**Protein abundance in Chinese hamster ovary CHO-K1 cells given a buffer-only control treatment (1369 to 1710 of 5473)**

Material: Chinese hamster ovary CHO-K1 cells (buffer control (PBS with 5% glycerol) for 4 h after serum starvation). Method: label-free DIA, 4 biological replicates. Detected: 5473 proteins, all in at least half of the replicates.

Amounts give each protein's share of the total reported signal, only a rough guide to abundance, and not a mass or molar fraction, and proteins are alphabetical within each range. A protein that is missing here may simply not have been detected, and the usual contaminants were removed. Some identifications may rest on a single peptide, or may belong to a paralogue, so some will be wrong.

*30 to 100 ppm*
Achalasia, adrenocortical insufficiency, alacrimia (Aaas)
ATP-dependent translocase ABCB1 (ABCB1)
Adducin 1 (Add1)
Delta-aminolevulinic acid dehydratase (Alad)
AMP deaminase (Ampd2)
AP-3 complex subunit delta-1 (Ap3d1)
Rho guanine nucleotide exchange factor 2 (Arhgef2)
PRA1 family protein (Arl6ip5)
Ubiquitin-like-conjugating enzyme ATG3 (Atg3)
BMS1, ribosome biogenesis factor (Bms1)
Ribosome biogenesis protein BRX1 homolog (Brix1)
RIKEN cDNA 1810037I17 gene (C1H4orf3)
CDP-diacylglycerol--inositol 3-phosphatidyltransferase (Cdipt)
CCAAT/enhancer-binding protein zeta (Cebpz)
Choline/ethanolaminephosphotransferase 1 (Cept1)
Anamorsin (Ciapin1)
CIMAP1 family member D (Cimap1d)
COP9 signalosome complex subunit 6 (Cops6)
Crk-like protein (Crkl)
Crooked neck pre-mRNA splicing factor 1 (Crnkl1)
Cathepsin B (Ctsb)
Small ribosomal subunit protein mS29 (Dap3)
Drebrin-like (Dbnl)
RNA helicase (Ddx42)
7-dehydrocholesterol reductase (Dhcr7)
DnaJ heat shock protein family (Hsp40) member B1 (Dnajb1)
DnaJ homolog subfamily C member 10 (Dnajc10)
DnaJ homolog subfamily C member 11 isoform X2 (Dnajc11)
DnaJ heat shock protein family (Hsp40) member C8 (Dnajc8)
Dipeptidyl peptidase 2 (Dpp7)
Protein dpy-30 homolog (Dpy30)
Protein Dr1 (Dr1)
Developmentally-regulated GTP-binding protein 2 (Drg2)
Translation initiation factor eIF2B subunit delta (Eif2b4)
Eukaryotic translation initiation factor 3 subunit M (Eif3m)
ER membrane protein complex subunit 8 (Emc8)
EMG1 N1-specific pseudouridine methyltransferase (Emg1)
Erlin (Erlin2)
Fatty acyl-CoA reductase (Far1)
Guanine nucleotide-binding protein G(i) subunit alpha-3 (GNAI3)
Guanine nucleotide-binding protein subunit gamma (Gng12)
Golgi integral membrane protein 4 (Golim4)
Guanine nucleotide-binding protein subunit beta-4 (H671_1g2915)
Activator of 90 kDa heat shock protein ATPase-like 2 (H671_1g3231)
mitogen-activated protein kinase (H671_3g9054)
Nuclear RNA export factor 1 (H671_3g9643)
DNA-directed RNA polymerases I and III subunit RPAC2 (H671_4g11745)
Vacuolar protein sorting-associated protein 29 (H671_4g12767)
E3 ubiquitin-protein ligase (H671_5g15090)
Hexamethylene bis-acetamide inducible 1 (Hexim1)
Hepatocyte growth factor-regulated tyrosine kinase substrate (Hgs)
Hydroxymethylglutaryl-CoA synthase (Hmgcs1)
Hippocalcin-like protein 1 (Hpcal1)
Myosin-Ie (I79_000180)
DnaJ homolog subfamily C member 3 (I79_000392)
ubiquitinyl hydrolase 1 (I79_000586)
Oxysterol-binding protein (I79_000648)
Protein disulfide-isomerase A5 (I79_000667)
receptor protein-tyrosine kinase (I79_000700)
Protein SON (I79_000831)
Nuclear pore complex protein Nup85 (I79_000930)
NADPH:adrenodoxin oxidoreductase, mitochondrial (I79_000951)
Nuclear pore complex protein Nup153 (I79_001320)
Serine/threonine-protein kinase WNK2 (I79_001340)
Lysophospholipid acyltransferase 5 (I79_001429)
Exportin-7 (I79_001497)
Vinexin (I79_001509)
Echinoderm microtubule-associated protein-like 4 (I79_001560)
Metastasis-associated protein MTA3 (I79_001564)
ADP-sugar pyrophosphatase (I79_001795)
WD repeat-containing protein 43 (I79_002005)
calcium/calmodulin-dependent protein kinase (I79_002177)
Ras-related protein Rab-22A (I79_002231)
Nuclear pore complex protein Nup133 (I79_002308)
Coiled-coil domain-containing protein 137 (I79_002386)
non-specific serine/threonine protein kinase (I79_002430)
Protein FAM59B (I79_002544)
non-specific serine/threonine protein kinase (I79_002794)
Nuclear pore complex protein Nup88 (I79_002808)
Complement component 1 Q subcomponent-binding protein, mitochondrial (I79_002810)
LYR motif-containing protein 4 (I79_003077)
Double-strand-break repair protein rad21-like (I79_003557)
alpha-mannosidase (I79_003606)
Transformation related protein 53 binding protein 1 (I79_003771)
RNA polymerase-associated protein RTF1-like (I79_003822)
Calcium-binding protein p22 (I79_003830)
Actin-related protein 2 (I79_003843)
Transmembrane emp24 domain-containing protein 9 (I79_003886)
FAS-associated factor 2 (I79_003917)
Protein farnesyltransferase/geranylgeranyltransferase type-1 subunit alpha (I79_004002)
Endoplasmic reticulum junction formation protein lunapark (I79_004137)
Phosphoinositide phospholipase C (I79_004234)
protein-tyrosine-phosphatase (I79_004244)
Chromobox protein-like 3 (I79_004410)
Kinesin light chain (I79_004696)
Branched-chain-amino-acid aminotransferase (I79_004748)
Nucleoporin Nup43 (I79_004909)
Retrovirus-related Gag polyprotein (I79_004974)
Tensin-1 (I79_004995)
Adenylate kinase isoenzyme 4, mitochondrial (I79_005344)
Folliculin-interacting protein 1 (I79_005440)
asparagine--tRNA ligase (I79_005538)
DNA mismatch repair protein (I79_005641)
Large ribosomal subunit protein mL45 (I79_005693)
Dynein light intermediate chain (I79_005807)
dynamin GTPase (I79_005867)
DNA (cytosine-5-)-methyltransferase (I79_005895)
Rho guanine nucleotide exchange factor 6 (I79_005967)
Leucyl-cystinyl aminopeptidase (I79_006172)
Calpastatin (I79_006176)
Disks large-associated protein 5 (I79_006242)
HECT-type E3 ubiquitin transferase (I79_006430)
Cleavage stimulation factor 64 kDa subunit, tau variant (I79_006460)
Astrocytic phosphoprotein PEA-15 (I79_006480)
N-acyl-aliphatic-L-amino acid amidohydrolase (I79_006592)
Lymphocyte-specific helicase (I79_006992)
Elongator complex protein 2 (I79_007115)
non-specific serine/threonine protein kinase (I79_007123)
SH3 and PX domain-containing protein 2B (I79_007125)
Thyroid hormone receptor-associated protein 3 (I79_007198)
Cell division cycle 5-related protein (I79_007210)
Tyrosine-protein kinase BAZ1B (I79_007253)
Stonin-2 (I79_007323)
ER membrane protein complex subunit 2 (I79_007552)
Splicing factor, arginine/serine-rich 11 (I79_007719)
Transcriptional repressor p66-beta (I79_008053)
Cell division cycle 5-related protein (I79_008082)
Hepatoma-derived growth factor-related protein 2 (I79_008171)
Scaffold attachment factor B1 (I79_008200)
Golgi-resident adenosine 3',5'-bisphosphate 3'-phosphatase (I79_008439)
Syndecan (I79_008577)
UTP--glucose-1-phosphate uridylyltransferase (I79_008637)
Putative ATP-dependent RNA helicase DDX27 (I79_009070)
DNA-directed RNA polymerase II subunit E (I79_009214)
Putative hydroxypyruvate isomerase (I79_009307)
Solute carrier family 2, facilitated glucose transporter member 1 (I79_009336)
Serine-protein kinase ATM (I79_009416)
Ubiquilin-4 (I79_009621)
Cell division cycle protein 27 homolog (I79_009654)
Non-selective voltage-gated ion channel VDAC3 (I79_010092)
dolichyl-phosphate-mannose--protein mannosyltransferase (I79_010453)
La-related protein 4 (I79_010640)
LIM and senescent cell antigen-like-containing domain protein (I79_010647)
RNA polymerase II-associated factor 1 homolog (I79_010774)
Ribonucleases P/MRP protein subunit POP1 (I79_011059)
High mobility group protein B2 (I79_011363)
Calcium/calmodulin-dependent protein kinase type II beta chain (I79_011859)
Mitochondrial import receptor subunit TOM70 (I79_012005)
Protein TFG (I79_012009)
Ribosome production factor 2 homolog (I79_012052)
General transcription factor 3C polypeptide 6 (I79_012053)
Serine/arginine repetitive matrix protein 1 (I79_012084)
Stomatin-like protein 2 (I79_012143)
Histone deacetylase 6 (I79_012269)
methylmalonate-semialdehyde dehydrogenase (CoA acylating) (I79_012322)
Flavin reductase (I79_012403)
Cell division cycle 5-related protein (I79_012445)
AP-1 complex subunit beta-1 (I79_012511)
Hydroxysteroid dehydrogenase-like protein 2 (I79_012714)
4-trimethylaminobutyraldehyde dehydrogenase (I79_012757)
Cold shock domain-containing protein E1 (I79_013072)
Flotillin (I79_013152)
Small ribosomal subunit protein mS40 (I79_013161)
Condensin complex subunit 3 (I79_013265)
Partner of Y14 and mago (I79_013513)
Mitochondrial import inner membrane translocase subunit TIM44 (I79_013539)
SECIS-binding protein 2-like (I79_013548)
Treacle protein (I79_013664)
Nuclear migration protein nudC (I79_013747)
Cordon-bleu protein-like 1 (I79_013789)
Guanine nucleotide-binding protein subunit alpha (I79_013821)
Host cell factor (I79_013956)
N-terminal amino-acid N(alpha)-acetyltransferase NatA (I79_013960)
Abl interactor 1 (I79_014053)
Phosphoribosyl pyrophosphate synthetase-associated protein 1 (I79_014356)
Parafibromin (I79_014650)
G patch domain-containing protein 11 (I79_014733)
protein disulfide-isomerase (I79_014742)
THO complex subunit 1 (I79_014746)
Clustered mitochondria protein homolog (I79_014897)
C-terminal-binding protein 2 (I79_014918)
procollagen-lysine 5-dioxygenase (I79_015057)
Cyclin-dependent kinase 4 (I79_015205)
HEAT repeat-containing protein 1 (I79_015294)
Phosphatidylinositol-binding clathrin assembly protein (I79_015831)
Protein kinase C and casein kinase substrate in neurons protein 2 (I79_015848)
RNA helicase (I79_015859)
Adenylate kinase isoenzyme 4, mitochondrial (I79_015972)
Mortality factor 4-like protein 1 (I79_016082)
Zinc finger protein 428 (I79_016278)
NADH dehydrogenase [ubiquinone] flavoprotein 2, mitochondrial (I79_016320)
Inhibitor of nuclear factor kappa-B kinase subunit alpha (I79_016400)
Myosin regulatory light polypeptide 9 (I79_016552)
Tubulin alpha chain (I79_016573)
Peptidyl-prolyl cis-trans isomerase (I79_016855)
Non-muscle caldesmon (I79_016939)
Bystin (I79_017059)
BRI3-binding protein (I79_017076)
Dr1-associated corepressor (I79_017601)
Sulfatase-modifying factor 2 (I79_017658)
DnaJ-like subfamily C member 9 (I79_017689)
NEDD8-conjugating enzyme Ubc12 (I79_017697)
Casein kinase II subunit alpha (I79_017768)
Myeloid-associated differentiation marker (I79_017842)
U4/U6 small nuclear ribonucleoprotein Prp31 (I79_017847)
coproporphyrinogen oxidase (I79_018121)
G-rich sequence factor 1 (I79_018295)
Outer mitochondrial transmembrane helix translocase (I79_018588)
Histidyl-tRNA synthetase (I79_018640)
AP complex subunit sigma (I79_018853)
ADP-ribosylation factor-like protein 1 (I79_019261)
DNA polymerase (I79_019313)
Sorting nexin-12 (I79_019497)
Dynactin subunit 1 (I79_019613)
AP-2 complex subunit beta (I79_019782)
DnaJ-like subfamily A member 2 (I79_019851)
DnaJ-like subfamily A member 1 (I79_019990)
WD40 repeat-containing protein SMU1 (I79_019992)
60S ribosomal protein L19 (I79_020002)
Long-chain-fatty-acid--CoA ligase (I79_020004)
TBC1 domain family member 20 (I79_020027)
E3 ubiquitin-protein ligase UBR4 (I79_020038)
Leucine-rich repeat and calponin-likey domain-containing protein 1 (I79_020121)
cAMP-dependent protein kinase type II-beta regulatory subunit (I79_020150)
Mini-chromosome maintenance complex-binding protein (I79_020767)
Rab GDP dissociation inhibitor (I79_021035)
Density-regulated protein (I79_021192)
Nuclear pore complex protein Nup214 (I79_021774)
ATP-dependent 6-phosphofructokinase (I79_021781)
Clathrin light chain (I79_021967)
Arf-GAP domain and FG repeats-containing protein 1 (I79_022042)
procollagen-proline 3-dioxygenase (I79_022275)
Protein unc-45-like A (I79_022697)
Gonadotropin-releasing hormone receptor (I79_022962)
Retinal rod rhodopsin-sensitive cGMP 3',5'-cyclic phosphodiesterase subunit delta (I79_023128)
Oxysterol-binding protein (I79_023514)
39S ribosomal protein L43, mitochondrial (I79_023897)
Protein transport protein Sec24D (I79_024278)
Peroxisomal N(1)-acetyl-spermine/spermidine oxidase (I79_024351)
Ribosomal RNA processing protein 1-like A (I79_024460)
dCTP pyrophosphatase 1 (I79_024463)
26S proteasome non-ATPase regulatory subunit 1 (I79_024743)
Kinesin-like protein KIF21A (I79_024842)
Calpain-1 catalytic subunit (I79_024883)
Polypyrimidine tract-binding protein 1 (I79_024976)
Signal peptidase complex subunit 2 (I79_025033)
Tight junction protein ZO-2 (I79_025142)
Tight junction protein ZO-2 (I79_025481)
H-2 class I histocompatibility antigen, L-D alpha chain (I79_025552)
Pre-mRNA-processing-splicing factor 8 (I79_025821)
Hydroxyacyl-coenzyme A dehydrogenase, mitochondrial (I79_025848)
ATP-dependent RNA helicase DHX8 (I79_025978)
ATP-dependent RNA helicase DHX8 (I79_026082)
Isocitrate dehydrogenase (Idh2)
IMP4, U3 small nucleolar ribonucleoprotein (Imp4)
Inosine-5'-monophosphate dehydrogenase (IMPDH)
Kinesin light chain (Klc2)
Kelch domain containing 4 (Klhdc4)
Dolichyl-diphosphooligosaccharide--protein glycosyltransferase subunit KCP2 (Krtcap2)
LAS1-like protein (Las1l)
Lipase (Lipa)
Oligosaccharyltransferase complex subunit (LOC100765294)
Cytochrome c oxidase subunit 7A2, mitochondrial (LOC100767351)
Protein transport protein Sec61 subunit gamma (LOC103159882)
Large subunit GTPase 1 homolog (Lsg1)
U6 snRNA-associated Sm-like protein LSm8 (LSM8)
MAD2 mitotic arrest deficient-like 1 (Mad2l1)
Microtubule-associated protein 1S (Map1s)
Mannose-6-phosphate isomerase (Mpi)
28S ribosomal protein S23, mitochondrial (Mrps23)
28S ribosomal protein S27, mitochondrial (Mrps27)
28S ribosomal protein S9, mitochondrial (Mrps9)
Mitotic spindle organizing protein 2 (Mzt2b)
N(alpha)-acetyltransferase 25, NatB auxiliary subunit (Naa25)
Nuclear cap-binding protein subunit 2 (Ncbp2)
Neutral cholesterol ester hydrolase 1 (Nceh1)
Kinetochore protein NDC80 (Ndc80)
NADH dehydrogenase [ubiquinone] 1 beta subcomplex subunit 10 (Ndufb10)
NADH-ubiquinone oxidoreductase 75 kDa subunit, mitochondrial (Ndufs1)
NADH dehydrogenase [ubiquinone] iron-sulfur protein 2, mitochondrial (Ndufs2)
NADH dehydrogenase [ubiquinone] flavoprotein 3, mitochondrial (Ndufv3)
Omega-amidase NIT2 (Nit2)
NOC2 like nucleolar associated transcriptional repressor (Noc2l)
Nucleolar protein 10 (Nol10)
Nucleolar protein 11 (Nol11)
Cytosolic purine 5'-nucleotidase (Nt5c2)
Nucleoporin p58/p45 (Nup58)
OCIA domain-containing protein 1 (Ociad1)
Lymphokine-activated killer T-cell-originated protein kinase (Pbk)
Pyridoxal-dependent decarboxylase domain-containing protein 1 (Pdxdc1)
PHD and RING finger domain-containing protein 1 (Phrf1)
GPI transamidase component PIG-S (Pigs)
Phospholipase B-like (Plbd2)
Perilipin (Plin2)
Perilipin (Plin3)
Proteolipid protein 2 (Plp2)
DNA-directed RNA polymerase II subunit RPB3 (Polr2c)
Proteasome maturation protein (Pomp)
Peptidyl-prolyl cis-trans isomerase (Ppil1)
Palmitoyl-protein thioesterase 1 (Ppt1)
peptidylprolyl isomerase (Ppwd1)
Polyglutamine-binding protein 1 (Pqbp1)
Pyrroline-5-carboxylate reductase (Pycr2)
Dihydropteridine reductase (Qdpr)
RAB5A, member RAS oncogene family (Rab5a)
Splicing factor 45 (Rbm17)
RNA-binding motif, single-stranded-interacting protein 1 (Rbms1)
Replication factor C (activator 1) 4 (Rfc4)
E3 ubiquitin-protein ligase RING2 (Rnf2)
60S ribosomal protein L7-like 1 (Rpl7l1)
Protein S100 (S100a11)
Splicing factor 3B subunit 4 (Sf3b4)
Splicing factor 3B subunit 5 (Sf3b5)
Pre-mRNA branch site protein p14 (Sf3b6)
Paired amphipathic helix protein Sin3a (Sin3a)
Monocarboxylate transporter 1 (Slc16a1)
High affinity cationic amino acid transporter 1 (Slc7a1)
Vacuolar-sorting protein SNF8 (Snf8)
U2 small nuclear ribonucleoprotein B (Snrpb2)
SNW domain-containing protein 1 (Snw1)
AFG2 AAA ATPase homolog A (Spata5)
sulfiredoxin (Srxn1)
Single-stranded DNA-binding protein (Ssbp1)
Signal transducer and activator of transcription (Stat1)
dolichyl-diphosphooligosaccharide--protein glycotransferase (Stt3b)
Succinate--CoA ligase (SUCLG1)
SWA-70 protein (Swap70)
Putative THO complex subunit 6 like protein (Thoc6)
Cytotoxic granule-associated RNA binding protein 1 (Tia1)
Nucleolysin TIAR (Tial1)
Mitochondrial import inner membrane translocase subunit TIM22 (Timm22)
Transmembrane emp24 domain-containing protein 5 (Tmed5)
Transportin-3 (Tnpo3)
Trafficking protein particle complex subunit (Trappc3)
RING-type E3 ubiquitin transferase (Trim45)
E3 ubiquitin-protein ligase (Trip12)
tRNA nucleotidyl transferase, CCA-adding, 1 (Trnt1)
VPS26 retromer complex component B (Vps26b)
Xaa-Pro aminopeptidase 1 (Xpnpep1)
Zinc finger CCCH domain-containing protein 18 (Zc3h18)
Zinc finger protein 622 (Znf622)
Centromere/kinetochore protein zw10 homolog (Zw10)